CELE_F52C12.6, non-specific serine/threonine protein kinase in Caenorhabditis elegans

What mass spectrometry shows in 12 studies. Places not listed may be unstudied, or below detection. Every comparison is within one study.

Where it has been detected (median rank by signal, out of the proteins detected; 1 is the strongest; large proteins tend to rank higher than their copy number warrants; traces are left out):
whole organism [#2300 of 5100 (3 studies, 2200 to 2800)]
dauer larva [#2000 of 3100 (1 study)]
young adult [#2700 of 4900 (1 study)]
whole body [#2900 of 5100 (4 studies, 1900 to 3400)]
whole animal [#2900 of 5000 (3 studies, 2300 to 3300)]

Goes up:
day 15 vs day 1 of adulthood, wild type, in whole adult C. elegans worms: 2.1x (n=4)